# Streptococcus pneumoniae cinA – Putative competence-damage inducible protein

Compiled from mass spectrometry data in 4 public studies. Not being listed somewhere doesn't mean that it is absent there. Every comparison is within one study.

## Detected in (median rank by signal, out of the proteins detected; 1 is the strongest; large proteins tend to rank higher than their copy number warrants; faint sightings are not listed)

* cultured cells	#610 of 1100 (4 studies, 520 to 690)

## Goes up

* cultures of Streptococcus pneumoniae strain 4559; RPMI with glucose vs serum: 2.1-fold (n=6)
* cultures of Streptococcus pneumoniae strain 947; RPMI with glucose vs serum: 2-fold (n=6)

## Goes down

* cultures of Streptococcus pneumoniae strain 947; galactose vs glucose as sugar in RPMI: 1.9-fold (n=6)